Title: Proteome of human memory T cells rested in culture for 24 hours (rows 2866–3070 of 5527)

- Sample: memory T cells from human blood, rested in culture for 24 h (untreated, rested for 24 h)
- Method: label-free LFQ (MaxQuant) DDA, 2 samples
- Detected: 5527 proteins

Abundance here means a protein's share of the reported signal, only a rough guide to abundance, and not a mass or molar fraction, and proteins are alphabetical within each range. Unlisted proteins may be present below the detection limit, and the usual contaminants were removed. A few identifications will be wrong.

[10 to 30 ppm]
A0A1B0GUL7; Angio-associated migratory cell protein (AAMP) [Q13685]; Protein AATF (AATF) [Q9NY61]; Long-chain-fatty-acid--CoA ligase 4 (ACSL4) [O60488]; Adipose-secreted signaling protein (ADISSP) [Q9GZN8]; 1-acyl-sn-glycerol-3-phosphate acyltransferase epsilon (AGPAT5) [Q9NUQ2]; Alkyldihydroxyacetonephosphate synthase, peroxisomal (AGPS) [O00116]; RNA demethylase ALKBH5 (ALKBH5) [Q6P6C2]; N-acetylglucosamine-6-phosphate deacetylase (AMDHD2) [Q9Y303]; Ankyrin repeat and LEM domain-containing protein 2 (ANKLE2) [Q86XL3]; AP-3 complex subunit sigma-1 (AP3S1) [Q92572]; Methylthioribulose-1-phosphate dehydratase (APIP) [Q96GX9]; ADP-ribosylation factor GTPase-activating protein 3 (ARFGAP3) [Q9NP61]; Arginine and glutamate-rich protein 1 (ARGLU1) [Q9NWB6]; Rho GTPase-activating protein 27 (ARHGAP27) [Q6ZUM4]; AT-rich interactive domain-containing protein 2 (ARID2) [Q68CP9]; AT-rich interactive domain-containing protein 4A (ARID4A) [P29374]; Armadillo repeat-containing protein 1 (ARMC1) [Q9NVT9]; Autophagy-related protein 16-1 (ATG16L1) [Q676U5]; Sodium/potassium-transporting ATPase subunit alpha-2 (ATP1A2) [P50993]; Ataxin-3 (ATXN3) [P54252]; BAG family molecular chaperone regulator 1 (BAG1) [Q99933]; Bcl-2 homologous antagonist/killer (BAK1) [Q16611]; Apoptosis regulator Bcl-2 (BCL2) [P10415].
B-cell CLL/lymphoma 9-like protein (BCL9L) [Q86UU0]; Dehydrogenase/reductase SDR family member 6 (BDH2) [Q9BUT1]; RecQ-like DNA helicase BLM (BLM) [P54132]; BLOC-1-related complex subunit 6 (BORCS6) [Q96GS4]; Caspase-10 (CASP10) [Q92851]; Coiled-coil domain-containing protein 124 (CCDC124) [Q96CT7]; Coiled-coil domain-containing protein 97 (CCDC97) [Q96F63]; T-cell-specific surface glycoprotein CD28 (CD28) [P10747]; T-cell antigen CD7 (CD7) [P09564]; HLA class II histocompatibility antigen gamma chain (CD74) [P04233]; Centromere protein C (CENPC) [Q03188]; Charged multivesicular body protein 1a (CHMP1A) [Q9HD42]; COX assembly mitochondrial protein 2 homolog (CMC2) [Q9NRP2]; COP9 signalosome complex subunit 7a (COPS7A) [Q9UBW8]; Cleavage and polyadenylation specificity factor subunit 4 (CPSF4) [O95639]; CREB-regulated transcription coactivator 3 (CRTC3) [Q6UUV7]; Lysosomal protective protein (CTSA) [P10619]; C-X-C chemokine receptor type 4 (CXCR4) [P61073]; Small ribosomal subunit protein mS29 (DAP3) [P51398]; Death domain-associated protein 6 (DAXX) [Q9UER7]; ATP-dependent RNA helicase DDX50 (DDX50) [Q9BQ39]; Decreased expression in renal and prostate cancer protein (DERPC) [P0CG12]; Pre-mRNA-splicing factor ATP-dependent RNA helicase DHX16 (DHX16) [O60231]; DnaJ homolog subfamily B member 6 (DNAJB6) [O75190].
Cytoplasmic dynein 1 light intermediate chain 2 (DYNC1LI2) [O43237]; 3-beta-hydroxysteroid-Delta(8),Delta(7)-isomerase (EBP) [Q15125]; Translation initiation factor eIF2B subunit delta (EIF2B4) [Q9UI10]; Eukaryotic translation initiation factor 2D (EIF2D) [P41214]; Eukaryotic translation initiation factor 4E type 3 (EIF4E3) [Q8N5X7]; Transcription elongation factor 1 homolog (ELOF1) [P60002]; E1A-binding protein p400 (EP400) [Q96L91]; ERI1 exoribonuclease 3 (ERI3) [O43414]; F-box/LRR-repeat protein 12 (FBXL12) [Q9NXK8]; F-BAR and double SH3 domains protein 1 (FCHSD1) [Q86WN1]; Peptidyl-prolyl cis-trans isomerase FKBP8 (FKBP8) [Q14318]; Geranylgeranyl pyrophosphate synthase (GGPS1) [O95749]; Glucose-induced degradation protein 8 homolog (GID8) [Q9NWU2]; Glyoxalase domain-containing protein 4 (GLOD4) [Q9HC38]; Glucosamine 6-phosphate N-acetyltransferase (GNPNAT1) [Q96EK6]; Golgin subfamily A member 2 (GOLGA2) [Q08379]; GPN-loop GTPase 1 (GPN1) [Q9HCN4]; Granzyme A (GZMA) [P12544]; GDH/6PGL endoplasmic bifunctional protein (H6PD) [O95479]; Histone acetyltransferase type B catalytic subunit (HAT1) [O14929]; HEAT repeat-containing protein 5B (HEATR5B) [Q9P2D3]; Huntingtin-interacting protein 1-related protein (HIP1R) [O75146]; Hemopexin (HPX) [P02790]; Heat shock 70 kDa protein 14 (HSPA14) [Q0VDF9].
Isopentenyl-diphosphate Delta-isomerase 1 (IDI1) [Q13907]; Antiviral innate immune response effector IFIT1 (IFIT1) [P09914]; Immunoglobulin kappa variable 3-20 (IGKV3-20) [P01619]; Type II inositol 1,4,5-trisphosphate 5-phosphatase (INPP5B) [P32019]; Integrator complex subunit 10 (INTS10) [Q9NVR2]; Integrator complex subunit 4 (INTS4) [Q96HW7]; Interferon regulatory factor 2-binding protein 1 (IRF2BP1) [Q8IU81]; Probable E3 ubiquitin-protein ligase IRF2BPL (IRF2BPL) [Q9H1B7]; Inositol-trisphosphate 3-kinase B (ITPKB) [P27987]; Inositol 1,4,5-trisphosphate-gated calcium channel ITPR2 (ITPR2) [Q14571]; Inositol 1,4,5-trisphosphate-gated calcium channel ITPR3 (ITPR3) [Q14573]; Ragulator complex protein LAMTOR2 (LAMTOR2) [Q9Y2Q5]; La-related protein 7 (LARP7) [Q4G0J3]; Leucine--tRNA ligase, mitochondrial (LARS2) [Q15031]; Leucine-rich repeat-containing protein 59 (LRRC59) [Q96AG4]; Melanoma-associated antigen D2 (MAGED2) [Q9UNF1]; Beta-mannosidase (MANBA) [O00462]; Membrane-bound acylglycerophosphatidylinositol O-acyltransferase MBOAT7 (MBOAT7) [Q96N66]; DNA replication licensing factor MCM4 (MCM4) [P33991]; Protein MEMO1 (MEMO1) [Q9Y316]; Menin (MEN1) [E7EN32]; 7SK snRNA methylphosphate capping enzyme (MEPCE) [Q7L2J0]; eEF1A lysine and N-terminal methyltransferase (METTL13) [Q8N6R0]; Misshapen-like kinase 1 (MINK1) [Q8N4C8].
Mixed lineage kinase domain-like protein (MLKL) [Q8NB16]; Multiple myeloma tumor-associated protein 2 (MMTAG2) [Q9BU76]; Large ribosomal subunit protein uL1m (MRPL1) [Q9BYD6]; Large ribosomal subunit protein bL19m (MRPL19) [P49406]; Large ribosomal subunit protein uL24m (MRPL24) [Q96A35]; Large ribosomal subunit protein uL3m (MRPL3) [P09001]; Large ribosomal subunit protein uL29m (MRPL47) [Q9HD33]; Large ribosomal subunit protein mL49 (MRPL49) [Q13405]; Large ribosomal subunit protein mL62 (MRPL58) [Q14197]; Small ribosomal subunit protein mS34 (MRPS34) [P82930]; 5-formyltetrahydrofolate cyclo-ligase (MTHFS) [P49914]; Metaxin-1 (MTX1) [Q13505]; Alpha-N-acetylgalactosaminidase (NAGA) [P17050]; Neurobeachin-like protein 2 (NBEAL2) [Q6ZNJ1]; Nibrin (NBN) [O60934]; NADH dehydrogenase [ubiquinone] 1 beta subcomplex subunit 1 (NDUFB1) [O75438]; Nuclear factor of activated T-cells, cytoplasmic 1 (NFATC1) [O95644]; Notchless protein homolog 1 (NLE1) [Q9NVX2]; N-myc-interactor (NMI) [Q13287]; Nucleolar protein 11 (NOL11) [Q9H8H0]; Polynucleotide 5'-hydroxyl-kinase NOL9 (NOL9) [Q5SY16]; Nucleolar protein 9 (NOP9) [Q86U38]; Nuclear receptor 2C2-associated protein (NR2C2AP) [Q86WQ0]; Nucleobindin-2 (NUCB2) [P80303].
Acyl-coenzyme A diphosphatase NUDT19 (NUDT19) [A8MXV4]; Ornithine aminotransferase, mitochondrial (OAT) [P04181]; Prolyl 3-hydroxylase OGFOD1 (OGFOD1) [Q8N543]; Polyadenylate-binding protein-interacting protein 1 (PAIP1) [Q9H074]; Pantothenate kinase 2, mitochondrial (PANK2) [Q9BZ23]; PAX3- and PAX7-binding protein 1 (PAXBP1) [Q9Y5B6]; Pre-mRNA cleavage complex 2 protein Pcf11 (PCF11) [O94913]; Pericentrin (PCNT) [O95613]; Retinal rod rhodopsin-sensitive cGMP 3',5'-cyclic phosphodiesterase subunit delta (PDE6D) [O43924]; Profilin (PFN2) [C9J0J7]; Geranylgeranyl transferase type-1 subunit beta (PGGT1B) [P53609]; GDP-fucose protein O-fucosyltransferase 1 (POFUT1) [Q9H488]; Protein O-glucosyltransferase 1 (POGLUT1) [Q8NBL1]; DNA polymerase epsilon subunit 3 (POLE3) [Q9NRF9]; DNA-directed RNA polymerases I and III subunit RPAC1 (POLR1C) [O15160]; DNA-directed RNA polymerases I and III subunit RPAC2 (POLR1D) [A0A0R4J2F3]; Ribonucleases P/MRP protein subunit POP1 (POP1) [Q99575]; Periphilin-1 (PPHLN1) [Q8NEY8]; E3 ubiquitin-protein ligase PPP1R11 (PPP1R11) [O60927]; Serine/threonine-protein phosphatase 6 regulatory subunit 2 (PPP6R2) [O75170]; Peroxiredoxin-4 (PRDX4) [Q13162]; PSME3-interacting protein (PSME3IP1) [Q9GZU8]; Tyrosine-protein phosphatase non-receptor type 2 (PTPN2) [P17706]; Periodic tryptophan protein 1 homolog (PWP1) [Q13610].
Rab GTPase-activating protein 1-like (RABGAP1L) [Q5R372]; E3 ubiquitin-protein ligase RBBP6 (RBBP6) [Q7Z6E9]; RNA-binding protein 38 (RBM38/RBM24) [Q9H0Z9]; RNA binding motif protein, X-linked-like-1 (RBMXL1) [Q96E39]; RNA 3'-terminal phosphate cyclase-like protein (RCL1) [Q9Y2P8]; Reticulocalbin-2 (RCN2) [Q14257]; Retinol dehydrogenase 13 (RDH13) [Q8NBN7]; Receptor expression-enhancing protein 5 (REEP5) [Q00765]; Protein RER1 (RER1) [O15258]; Oligoribonuclease, mitochondrial (REXO2) [Q9Y3B8]; Replication factor C subunit 2 (RFC2) [P35250]; Mitochondrial Rho GTPase 1 (RHOT1) [Q8IXI2]; Ribosomal oxygenase 2 (RIOX2) [Q8IUF8]; Ribulose-phosphate 3-epimerase (RPE) [Q96AT9]; Ribosomal RNA-processing protein 8 (RRP8) [O43159]; Splicing factor, arginine/serine-rich 19 (SCAF1) [Q9H7N4]; Splicing regulator SDE2 (SDE2) [Q6IQ49]; Epimerase family protein SDR39U1 (SDR39U1) [Q9NRG7]; Shiftless antiviral inhibitor of ribosomal frameshifting protein (SHFL) [Q9NUL5]; SLAIN motif-containing protein 2 (SLAIN2) [Q9P270]; Solute carrier family 2, facilitated glucose transporter member 3 (SLC2A3/SLC2A14) [P11169]; Sperm-associated antigen 7 (SPAG7) [O75391]; Serine/arginine-rich splicing factor 4 (SRSF4) [Q08170]; RNA polymerase II subunit A C-terminal domain phosphatase SSU72 (SSU72) [Q9NP77].
Syntaxin-5 (STX5) [Q13190]; Sin3 histone deacetylase corepressor complex component SDS3 (SUDS3) [Q9H7L9]; TGF-beta-activated kinase 1 and MAP3K7-binding protein 1 (TAB1) [Q15750]; Transcription initiation factor TFIID subunit 5 (TAF5) [Q15542]; Transcription initiation factor TFIID subunit 7 (TAF7) [Q15545]; Phosphatidate cytidylyltransferase, mitochondrial (TAMM41) [Q96BW9]; Transport and Golgi organization protein 2 homolog (TANGO2) [Q6ICL3]; TBC1 domain family member 1 (TBC1D1) [Q86TI0]; TBC1 domain family member 22A (TBC1D22A) [Q8WUA7]; Tyrosyl-DNA phosphodiesterase 1 (TDP1) [Q9NUW8]; Thrombospondin-1 (THBS1) [P07996]; Transmembrane protein 205 (TMEM205) [Q6UW68]; Thiopurine S-methyltransferase (TPMT) [P51580]; E3 ubiquitin-protein ligase TRIM38 (TRIM38) [O00635]; tRNA (guanine(27)-N(2))-dimethyltransferase (TRMT1L) [Q7Z2T5]; tRNA (adenine(58)-N(1))-methyltransferase catalytic subunit TRMT61A (TRMT61A) [Q96FX7]; Gamma-tubulin complex component 2 (TUBGCP2) [Q9BSJ2]; Thioredoxin-like protein 4A (TXNL4A) [P83876]; Ubiquitin-conjugating enzyme E2 G1 (UBE2G1) [P62253]; Ubiquitin/ISG15-conjugating enzyme E2 L6 (UBE2L6) [O14933]; Putative E3 ubiquitin-protein ligase UBR7 (UBR7) [Q8N806]; UBX domain-containing protein 6 (UBXN6) [Q9BZV1]; Protein unc-119 homolog B (UNC119B) [A6NIH7]; Ubiquinol-cytochrome c reductase complex assembly factor 2 (UQCC2) [Q9BRT2].
Cytochrome b-c1 complex subunit 9 (UQCR10) [Q9UDW1]; Ubiquitin carboxyl-terminal hydrolase 16 (USP16) [Q9Y5T5]; U3 small nucleolar RNA-associated protein 14 homolog A (UTP14A) [Q9BVJ6]; U3 small nucleolar RNA-associated protein 6 homolog (UTP6) [Q9NYH9]; Vascular endothelial zinc finger 1 (VEZF1) [Q14119]; Vacuolar protein-sorting-associated protein 36 (VPS36) [Q86VN1]; Syndetin (VPS50) [Q96JG6]; WD repeat-containing protein 11 (WDR11) [Q9BZH6]; WD repeat-containing protein 74 (WDR74) [Q6RFH5]; Zinc finger CCCH domain-containing protein 13 (ZC3H13) [Q5T200]; Zinc finger MYND domain-containing protein 11 (ZMYND11) [Q15326]; Zinc finger protein 143 (ZNF143) [P52747]; Zinc finger protein ZPR1 (ZPR1) [O75312].